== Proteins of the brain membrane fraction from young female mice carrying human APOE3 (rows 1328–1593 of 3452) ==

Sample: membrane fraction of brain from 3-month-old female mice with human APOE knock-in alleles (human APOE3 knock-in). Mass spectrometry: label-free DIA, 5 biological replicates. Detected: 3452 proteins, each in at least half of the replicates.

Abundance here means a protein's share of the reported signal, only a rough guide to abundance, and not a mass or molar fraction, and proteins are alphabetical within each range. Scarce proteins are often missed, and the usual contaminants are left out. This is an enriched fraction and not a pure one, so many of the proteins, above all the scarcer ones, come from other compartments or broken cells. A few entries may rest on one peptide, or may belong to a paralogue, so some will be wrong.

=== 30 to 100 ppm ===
ATP-binding cassette sub-family D member 3 (Abcd3): usual location: peroxisome; Active breakpoint cluster region-related protein (Abr): usual location: cell projection and dendritic spine; Very long-chain specific acyl-CoA dehydrogenase, mitochondrial (Acadvl): usual location: mitochondrion; Low molecular weight phosphotyrosine protein phosphatase (Acp1): usual location: cytoplasm; Medium-chain acyl-CoA ligase ACSF2, mitochondrial (Acsf2): usual location: mitochondrion; Long-chain-fatty-acid--CoA ligase 1 (Acsl1): usual location: mitochondrion and peroxisome; Actin, gamma-enteric smooth muscle (Actg2): usual location: cytoplasm and cytoskeleton; Disintegrin and metalloproteinase domain-containing protein 11 (Adam11): usual location: presynaptic cell membrane and perikaryon; Adenylate cyclase type 1 (Adcy1): usual location: membrane and cell membrane; Adhesion G protein-coupled receptor L3 (Adgrl3): usual location: cell membrane and postsynaptic cell membrane; Arf-GAP with GTPase, ANK repeat and PH domain-containing protein 2 (Agap2): usual location: cytoplasm and nucleus; Arf-GAP with GTPase, ANK repeat and PH domain-containing protein 3 (Agap3): usual location: cytoplasm; 1-acyl-sn-glycerol-3-phosphate acyltransferase gamma (Agpat3): usual location: endoplasmic reticulum and nucleus; Aldo-keto reductase family 1 member A1 (Akr1a1): usual location: cytoplasm and cytosol; Aldo-keto reductase family 1 member B1 (Akr1b1): usual location: cytoplasm.
Delta-1-pyrroline-5-carboxylate synthase (Aldh18a1): usual location: mitochondrion; Aldehyde dehydrogenase X, mitochondrial (Aldh1b1): usual location: mitochondrion; Aldehyde dehydrogenase family 3 member B1 (Aldh3b1): usual location: cell membrane; Delta-1-pyrroline-5-carboxylate dehydrogenase, mitochondrial (Aldh4a1): usual location: mitochondrion; Alpha-aminoadipic semialdehyde dehydrogenase (Aldh7a1): usual location: cytoplasm and cytosol; AP-1 complex subunit mu-1 (Ap1m1): usual location: Golgi and cytoplasmic vesicle; AP-3 complex subunit delta-1 (Ap3d1): usual location: cytoplasm and Golgi; AP-3 complex subunit mu-2 (Ap3m2): usual location: Golgi and cytoplasmic vesicle membrane; MICOS complex subunit Mic27 (Apool): usual location: mitochondrion; Rho GTPase-activating protein 32 (Arhgap32): usual location: postsynaptic density and cell projection; ADP-ribosylation factor-like protein 8B (Arl8b): usual location: late endosome membrane and lysosome; Arylsulfatase A (Arsa): usual location: endoplasmic reticulum and lysosome; Astrotactin-1 (Astn1): usual location: cell membrane and perikaryon; Atlastin-2 (Atl2): usual location: endoplasmic reticulum; Renin receptor (Atp6ap2): usual location: endoplasmic reticulum and lysosome.
Large proline-rich protein BAG6 (Bag6): usual location: cytoplasm and cytosol; Branched-chain-amino-acid aminotransferase, cytosolic (Bcat1): usual location: cytoplasm; Mitochondrial chaperone BCS1 (Bcs1l): usual location: mitochondrion; Bleomycin hydrolase (Blmh): usual location: cytoplasm and cytoplasmic granule; Complement C1q subcomponent subunit B (C1qb): usual location: secreted and cell surface; Calcium/calmodulin-dependent protein kinase type IV (Camk4): usual location: cytoplasm and nucleus; F-actin-capping protein subunit alpha-1 (Capza1): usual location: cytoplasm and cytoskeleton; 3-oxoacyl-[acyl-carrier-protein] reductase (Cbr4): usual location: mitochondrion; CD82 antigen (Cd82): usual location: cell membrane and cytoplasmic vesicle; Cdc42 effector protein 1 (Cdc42ep1): usual location: endomembrane system and cytoplasm; Cyclin-dependent kinase 5 (Cdk5): usual location: nucleus and cytoplasm; Neural cell adhesion molecule L1-like protein (Chl1): usual location: cell membrane and secreted; Charged multivesicular body protein 4c (Chmp4c): usual location: cytoplasm and cytosol; Charged multivesicular body protein 6 (Chmp6): usual location: endomembrane system and endosome membrane; Calcineurin B homologous protein 1 (Chp1): usual location: nucleus and cytoplasm.
Citron Rho-interacting kinase (Cit): usual location: cytoplasm; Clavesin-1 (Clvs1): usual location: Golgi and early endosome membrane; Ciliary neurotrophic factor receptor subunit alpha (Cntfr): usual location: cell membrane; Coatomer subunit beta (Copb1): usual location: cytoplasm and Golgi; COP9 signalosome complex subunit 2 (Cops2): usual location: cytoplasm and nucleus; COP9 signalosome complex subunit 4 (Cops4): usual location: cytoplasm and nucleus; COP9 signalosome complex subunit 8 (Cops8): usual location: cytoplasm and nucleus; Coronin-2A (Coro2a); Coactosin-like protein (Cotl1): usual location: cytoplasm and cytoskeleton; Copine-4 (Cpne4); Casein kinase I isoform delta (Csnk1d): usual location: cytoplasm and nucleus; Casein kinase II subunit alpha' (Csnk2a2): usual location: nucleus and cytoplasm; Cystatin-C (Cst3): usual location: secreted; Catenin delta-1 (Ctnnd1): usual location: cell junction and adherens junction; Cathepsin B (Ctsb): usual location: lysosome and melanosome.
Diacylglycerol lipase-alpha (Dagla): usual location: cell membrane and cell projection; Drebrin-like protein (Dbnl): usual location: cytoplasm and cytoskeleton; Diacylglycerol kinase gamma (Dgkg): usual location: membrane and cytoplasm; Dihydroorotate dehydrogenase (quinone), mitochondrial (Dhodh): usual location: mitochondrion; Dehydrogenase/reductase SDR family member 7B (Dhrs7b): usual location: endoplasmic reticulum; Dedicator of cytokinesis protein 7 (Dock7): usual location: cell projection and axon; Cytoplasmic dynein 1 intermediate chain 2 (Dync1i2): usual location: cytoplasm and cytoskeleton; Elongation factor 1-delta (Eef1d): usual location: nucleus; Eukaryotic translation initiation factor 2 subunit 1 (Eif2s1): usual location: cytoplasm and stress granule; Eukaryotic translation initiation factor 4 gamma 1 (Eif4g1): usual location: cytoplasm and nucleus; Eukaryotic translation initiation factor 5A-1 (Eif5a): usual location: cytoplasm and nucleus; EARP and GARP complex-interacting protein 1 (Eipr1): usual location: Golgi; ELAV-like protein 2 (Elavl2); Beta-enolase (Eno3): usual location: cytoplasm; Ectonucleoside triphosphate diphosphohydrolase 2 (Entpd2): usual location: cell membrane.
ELKS/Rab6-interacting/CAST family member 1 (Erc1): usual location: cytoplasm and cytoskeleton; Endoplasmic reticulum metallopeptidase 1 (Ermp1): usual location: endoplasmic reticulum; Eukaryotic peptide chain release factor subunit 1 (Etf1): usual location: cytoplasm; Tissue factor (F3): usual location: membrane; Protein FAM241B (Fam241b): usual location: membrane; Phenylalanine--tRNA ligase beta subunit (Farsb): usual location: cytoplasm; Far upstream element-binding protein 1 (Fubp1): usual location: nucleus; FUN14 domain-containing protein 1 (Fundc1): usual location: mitochondrion; Glutamate decarboxylase 2 (Gad2): usual location: cytoplasm and cytosol; Glycine--tRNA ligase (Gars1): usual location: cytoplasm and mitochondrion; Glycerol kinase 2 (Gk2): usual location: mitochondrion and cytoplasm; Glia maturation factor beta (Gmfb); Guanine nucleotide-binding protein G(I)/G(S)/G(O) subunit gamma-4 (Gng4): usual location: cell membrane; Glypican-1 (Gpc1): usual location: cell membrane and endosome; Growth factor receptor-bound protein 2 (Grb2): usual location: nucleus and cytoplasm.
Glutamate receptor ionotropic, NMDA 2B (Grin2b): usual location: cell membrane and postsynaptic cell membrane; Hydroxyacylglutathione hydrolase, mitochondrial (Hagh): usual location: mitochondrion and cytoplasm; Hyaluronan and proteoglycan link protein 4 (Hapln4): usual location: secreted and extracellular space; Histone deacetylase 2 (Hdac2): usual location: nucleus and cytoplasm; Adenosine 5'-monophosphoramidase HINT3 (Hint3): usual location: cytoplasm and nucleus; Hypoxanthine-guanine phosphoribosyltransferase (Hprt1): usual location: cytoplasm; Hyccin 2 (Hycc2): usual location: cytoplasm and cytosol; Immunoglobulin superfamily member 21 (Igsf21): usual location: postsynaptic cell membrane; Interleukin-1 receptor type 1 (Il1r1): usual location: membrane and cell membrane; Scaffold protein ILK (Ilk): usual location: cell junction and focal adhesion; Inositol polyphosphate-4-phosphatase type I A (Inpp4a): usual location: early endosome membrane and recycling endosome membrane; Integrin beta-1 (Itgb1): usual location: cell membrane and cell projection; Intersectin-1 (Itsn1): usual location: endomembrane system and synapse; Isovaleryl-CoA dehydrogenase, mitochondrial (Ivd): usual location: mitochondrion; Junctional adhesion molecule C (Jam3): usual location: cell membrane and cell junction.
Kelch repeat and BTB domain-containing protein 11 (Kbtbd11); A-type voltage-gated potassium channel KCND2 (Kcnd2): usual location: cell membrane and cell projection; KH domain-containing, RNA-binding, signal transduction-associated protein 3 (Khdrbs3): usual location: nucleus; Kinesin light chain 1 (Klc1): usual location: cell projection and growth cone; Keratin, type II cytoskeletal 8 (Krt8): usual location: cytoplasm and nucleus; Ragulator complex protein LAMTOR5 (Lamtor5): usual location: lysosome and cytoplasm; Glutathione S-transferase LANCL1 (Lancl1): usual location: cytoplasm and cell membrane; Lethal(2) giant larvae protein homolog 1 (Llgl1): usual location: early endosome membrane and Golgi; Protein ERGIC-53 (Lman1): usual location: endoplasmic reticulum and Golgi; Cation-dependent mannose-6-phosphate receptor (M6pr): usual location: lysosome; m-AAA protease-interacting protein 1, mitochondrial (Maip1): usual location: mitochondrion; Microtubule-associated protein 1S (Map1s): usual location: nucleus and cytoplasm; MAP7 domain-containing protein 1 (Map7d1): usual location: cytoplasm and cytoskeleton; Microtubule-associated protein RP/EB family member 2 (Mapre2): usual location: cytoplasm and cytoskeleton; [F-actin]-monooxygenase MICAL3 (Mical3): usual location: cytoplasm and cell cortex.
Membrane protein MLC1 (Mlc1): usual location: membrane and cell membrane; MOB-like protein phocein (Mob4): usual location: cytoplasm and perinuclear region; Mannosyl-oligosaccharide glucosidase (Mogs): usual location: endoplasmic reticulum; Small ribosomal subunit protein bS21m (Mrps21): usual location: mitochondrion; Large ribosomal subunit protein mL65 (Mrps30): usual location: mitochondrion; Ribosome-recycling factor, mitochondrial (Mrrf): usual location: mitochondrion; Magnesium transporter MRS2 homolog, mitochondrial (Mrs2): usual location: mitochondrion; Moesin (Msn): usual location: cell membrane and cytoplasm; C-1-tetrahydrofolate synthase, cytoplasmic (Mthfd1): usual location: cytoplasm; Poly(A) RNA polymerase, mitochondrial (Mtpap): usual location: cytoplasm and mitochondrion; Myotrophin (Mtpn): usual location: cytoplasm and nucleus; Nucleosome assembly protein 1-like 4 (Nap1l4): usual location: nucleus and cytoplasm; NAD(P)H-hydrate epimerase (Naxe): usual location: mitochondrion and secreted; Neurobeachin (Nbea): usual location: membrane and endomembrane system; NCK-interacting protein with SH3 domain (Nckipsd): usual location: nucleus.
Protein NDRG4 (Ndrg4): usual location: cytoplasm and cytosol; NFU1 iron-sulfur cluster scaffold homolog, mitochondrial (Nfu1): usual location: mitochondrion and cytoplasm; Nucleoside diphosphate kinase B (Nme2): usual location: cytoplasm and cell projection; BOS complex subunit NOMO1 (Nomo1): usual location: endoplasmic reticulum; Nucleolar protein 56 (Nop56): usual location: nucleus and nucleolus; Nucleolar protein 58 (Nop58): usual location: nucleus and nucleolus; RNA-binding protein Nova-1 (Nova1): usual location: nucleus; Neurexin-1 (Nrxn1): usual location: presynaptic cell membrane; Neurexin-2 (Nrxn2): usual location: presynaptic cell membrane; NSFL1 cofactor p47 (Nsfl1c): usual location: nucleus and Golgi; Cleavage and polyadenylation specificity factor subunit 5 (Nudt21): usual location: nucleus and cytoplasm; Oxysterol-binding protein-related protein 8 (Osbpl8): usual location: endoplasmic reticulum and nucleus; 28 kDa heat- and acid-stable phosphoprotein (Pdap1); Programmed cell death 6-interacting protein (Pdcd6ip): usual location: cytoplasm and cytosol; cAMP and cAMP-inhibited cGMP 3',5'-cyclic phosphodiesterase 10A (Pde10a): usual location: cytoplasm and cytosol.
Dual specificity calcium/calmodulin-dependent 3',5'-cyclic nucleotide phosphodiesterase 1B (Pde1b): usual location: cytoplasm and cytosol; Protein disulfide-isomerase A4 (Pdia4): usual location: endoplasmic reticulum and melanosome; E3 ubiquitin-protein ligase PDZRN3 (Pdzrn3): usual location: synapse and cytoplasm; ATP-dependent 6-phosphofructokinase, liver type (Pfkl): usual location: cytoplasm; Phosphoglucomutase-1 (Pgm1): usual location: cytoplasm; Glucose 1,6-bisphosphate synthase (Pgm2l1): usual location: cytoplasm and cytosol; Glycerol-3-phosphate phosphatase (Pgp); Membrane-associated progesterone receptor component 2 (Pgrmc2): usual location: membrane and nucleus; Phosphatidylinositol-binding clathrin assembly protein (Picalm): usual location: cell membrane and membrane; Phosphatidylinositol 5-phosphate 4-kinase type-2 alpha (Pip4k2a): usual location: cell membrane and nucleus; Membrane-associated phosphatidylinositol transfer protein 2 (Pitpnm2): usual location: endomembrane system and cytoplasm; Plexin-B2 (Plxnb2): usual location: cell membrane; Inorganic pyrophosphatase (Ppa1): usual location: cytoplasm; Inorganic pyrophosphatase 2, mitochondrial (Ppa2): usual location: mitochondrion; Liprin-alpha-2 (Ppfia2): usual location: cytoplasm and cell surface.
cAMP-dependent protein kinase catalytic subunit alpha (Prkaca): usual location: cytoplasm and cell membrane; cAMP-dependent protein kinase type I-beta regulatory subunit (Prkar1b): usual location: cell membrane; Major prion protein (Prnp): usual location: cell membrane and Golgi; Pre-mRNA-processing factor 19 (Prpf19): usual location: nucleus and nucleoplasm; Prostamide/prostaglandin F synthase (Prxl2b): usual location: cytoplasm and cytosol; Proteasome subunit alpha type-4 (Psma4): usual location: cytoplasm and nucleus; Proteasome subunit alpha type-6 (Psma6): usual location: cytoplasm and nucleus; 26S proteasome regulatory subunit 4 (Psmc1): usual location: cytoplasm and nucleus; 26S proteasome regulatory subunit 8 (Psmc5): usual location: cytoplasm and nucleus; Prostaglandin E synthase 2 (Ptges2): usual location: Golgi and nucleus; Protein-tyrosine kinase 2-beta (Ptk2b): usual location: cytoplasm and perinuclear region; Serine/threonine-protein phosphatase 2A activator (Ptpa): usual location: cytoplasm and nucleus; Ras-related protein Rab-31 (Rab31): usual location: early endosome and Golgi; Ras-related protein Rab-39B (Rab39b): usual location: cell membrane and cytoplasmic vesicle membrane; Ras-related protein Rab-4B (Rab4b): usual location: cell membrane and early endosome membrane.
Ras-related protein Rab-5B (Rab5b): usual location: cell membrane and early endosome membrane; Ras-related protein Rab-8A (Rab8a): usual location: cell membrane and Golgi; RNA-binding protein Raly (Raly): usual location: nucleus; Rap guanine nucleotide exchange factor 4 (Rapgef4): usual location: cytoplasm and membrane; RNA-binding protein 3 (Rbm3): usual location: nucleus and cytoplasm; RNA-binding protein 39 (Rbm39): usual location: nucleus; Retinol dehydrogenase 14 (Rdh14); Raftlin-2 (Rftn2): usual location: cell membrane; Regulator of G-protein signaling 6 (Rgs6): usual location: cytoplasm and cytosol; GTP-binding protein Rheb (Rheb): usual location: endomembrane system and lysosome; RIMS-binding protein 2 (Rimbp2): usual location: cell membrane and synapse; Regulating synaptic membrane exocytosis protein 3 (Rims3): usual location: synapse; E3 ubiquitin-protein ligase RNF14 (Rnf14): usual location: cytoplasm and nucleus; Rho-associated protein kinase 2 (Rock2): usual location: cytoplasm and cell membrane; Large ribosomal subunit protein uL16 (Rpl10): usual location: cytoplasm.
Large ribosomal subunit protein uL3 (Rpl3): usual location: nucleus and nucleolus; Large ribosomal subunit protein eL33 (Rpl35a): usual location: cytoplasm; Large ribosomal subunit protein uL2 (Rpl8): usual location: cytoplasm; Small ribosomal subunit protein uS10 (Rps20): usual location: cytoplasm; Ras-related protein R-Ras2 (Rras2): usual location: cell membrane and Golgi; Ribosome-binding protein 1 (Rrbp1): usual location: endoplasmic reticulum; RuvB-like 2 (Ruvbl2): usual location: nucleus and nucleoplasm; Protein S100-A13 (S100a13): usual location: cytoplasm and secreted; Myotubularin-related protein 5 (Sbf1): usual location: cytoplasm and perinuclear region; Protein SCAI (Scai): usual location: membrane and nucleus; Secretogranin-2 (Scg2): usual location: secreted; Secernin-1 (Scrn1): usual location: cytoplasm; Splicing factor 3B subunit 2 (Sf3b2): usual location: nucleus; SH3 domain-binding glutamic acid-rich-like protein 3 (Sh3bgrl3): usual location: cytoplasm and cytosol; Solute carrier family 12 member 1 (Slc12a1): usual location: apical cell membrane.
Sodium/potassium/calcium exchanger 4 (Slc24a4): usual location: cell membrane and cytoplasm; Sodium- and chloride-dependent glycine transporter 2 (Slc6a5): usual location: cell membrane; Stromal membrane-associated protein 1 (Smap1): usual location: cell membrane; Stromal membrane-associated protein 2 (Smap2): usual location: cytoplasm; Sphingomyelin phosphodiesterase 3 (Smpd3): usual location: Golgi and cell membrane; Staphylococcal nuclease domain-containing protein 1 (Snd1): usual location: cytoplasm and nucleus; Small nuclear ribonucleoprotein G (Snrpg): usual location: cytoplasm and cytosol; Alpha-1-syntrophin (Snta1): usual location: cell membrane and sarcolemma; Sortilin (Sort1): usual location: Golgi and endosome membrane; SLIT-ROBO Rho GTPase-activating protein 3 (Srgap3); Serine racemase (Srr); Serine/arginine-rich splicing factor 2 (Srsf2): usual location: nucleus and nucleoplasm; Lupus La protein homolog (Ssb): usual location: nucleus; Translocon-associated protein subunit delta (Ssr4): usual location: endoplasmic reticulum; Stromal interaction molecule 1 (Stim1): usual location: cell membrane and endoplasmic reticulum.
Striatin (Strn): usual location: cytoplasm and membrane; Synapsin-3 (Syn3): usual location: cytoplasmic vesicle and secretory vesicle; Synaptojanin-2-binding protein (Synj2bp): usual location: mitochondrion and cytoplasm; Phosphatidate cytidylyltransferase, mitochondrial (Tamm41): usual location: mitochondrion; TBC1 domain family member 10B (Tbc1d10b): usual location: cytoplasm; Transcription factor A, mitochondrial (Tfam): usual location: mitochondrion and nucleus; Protein THEM6 (Them6): usual location: secreted; Mitochondrial import inner membrane translocase subunit Tim23 (Timm23): usual location: mitochondrion; Mitochondrial import inner membrane translocase subunit Tim29 (Timm29): usual location: mitochondrion; Mitochondrial import inner membrane translocase subunit TIM44 (Timm44): usual location: mitochondrion; Tight junction protein 1 (Tjp1): usual location: cell membrane and cell junction; Tight junction protein 2 (Tjp2): usual location: cell junction and adherens junction; Talin-1 (Tln1): usual location: cell projection and ruffle membrane; Transmembrane 9 superfamily member 2 (Tm9sf2): usual location: endosome membrane and Golgi; Calcium load-activated calcium channel (Tmco1): usual location: endoplasmic reticulum and Golgi.
Transmembrane emp24 domain-containing protein 9 (Tmed9): usual location: endoplasmic reticulum and Golgi; Transmembrane protein 163 (Tmem163): usual location: cytoplasmic vesicle and secretory vesicle; Transmembrane protein 256 (Tmem256): usual location: membrane; Protein disulfide-isomerase TMX3 (Tmx3): usual location: endoplasmic reticulum; Tumor protein D52 (Tpd52); Tumor protein D54 (Tpd52l2); Transformer-2 protein homolog alpha (Tra2a): usual location: nucleus; Heat shock protein 75 kDa, mitochondrial (Trap1): usual location: mitochondrion; Triple functional domain protein (Trio): usual location: cytoplasm and cell projection; Tumor susceptibility gene 101 protein (Tsg101): usual location: cytoplasm and early endosome membrane; Protein tweety homolog 3 (Ttyh3): usual location: cell membrane; Ubiquitin-conjugating enzyme E2 D2 (Ube2d2); Ubiquitin-conjugating enzyme E2 L3 (Ube2l3): usual location: nucleus and cytoplasm; NEDD8-conjugating enzyme Ubc12 (Ube2m); (E3-independent) E2 ubiquitin-conjugating enzyme UBE2O (Ube2o): usual location: cytoplasm and nucleus.
Ubiquilin-1 (Ubqln1): usual location: nucleus and cytoplasm; UBX domain-containing protein 6 (Ubxn6): usual location: cytoplasm and cytosol; UDP-glucose:glycoprotein glucosyltransferase 1 (Uggt1): usual location: endoplasmic reticulum; Ubiquitin carboxyl-terminal hydrolase 14 (Usp14): usual location: cytoplasm and cell membrane; Ubiquitin carboxyl-terminal hydrolase 46 (Usp46): usual location: cytoplasm; Synaptic vesicle membrane protein VAT-1 homolog-like (Vat1l); Vinculin (Vcl): usual location: cell membrane and cell junction; Vacuolar ATPase assembly integral membrane protein Vma21 (Vma21): usual location: endoplasmic reticulum and cytoplasmic vesicle; Vacuolar protein sorting-associated protein 29 (Vps29): usual location: cytoplasm and membrane; WD repeat-containing protein 13 (Wdr13): usual location: nucleus; XK-related protein 4 (Xkr4): usual location: cell membrane.